Vitis vinifera PURA – Adenylosuccinate synthetase, chloroplastic [D7TI00]

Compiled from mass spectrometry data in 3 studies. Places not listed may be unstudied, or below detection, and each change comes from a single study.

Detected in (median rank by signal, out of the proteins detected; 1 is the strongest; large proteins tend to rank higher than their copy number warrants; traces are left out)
* leaf | rank 470 of 2900 (1 study)
* leaf (Vitis vinifera with Grapevine red blotch virus) | rank 560 of 3000 (1 study)
* berry mesocarp | rank 440 of 1400 (1 study)
* young leaf | rank 910 of 2400 (1 study)
* berry skin (Vitis vinifera with Vitis berlandieri with Vitis riparia) | rank 610 of 1000 (1 study)
* berry skin | rank 610 of 1000 (1 study)
* young leaf (Vitis vinifera with Grapevine red blotch virus) | rank 940 of 2400 (1 study)
* leaf petiole (Vitis vinifera with Grapevine red blotch virus) | rank 2200 of 4000 (1 study)
* leaf petiole | rank 2300 of 3900 (1 study)

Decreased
* berry mesocarp of Niagara Rosada grapevine | veraison vs pre-veraison | 2x (n=3)
* berry mesocarp of Niagara Rosada grapevine | post-veraison vs pre-veraison | 2.7x (n=3)